Rhizobium favelukesii Protein TolB (tolB3) [W6RJL1]

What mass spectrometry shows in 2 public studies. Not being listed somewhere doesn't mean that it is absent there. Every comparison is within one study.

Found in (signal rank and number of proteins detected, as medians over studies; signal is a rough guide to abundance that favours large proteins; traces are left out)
- cultured cells  #330 of 3300 (1 study)

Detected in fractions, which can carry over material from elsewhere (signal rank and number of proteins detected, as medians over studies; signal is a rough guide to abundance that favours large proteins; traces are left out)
- cultured cells, culture medium  #70 of 1000 (1 study)
- cultured cells, cytosol  #100 of 1800 (1 study)
- cultured cells, membranes  #400 of 2800 (1 study)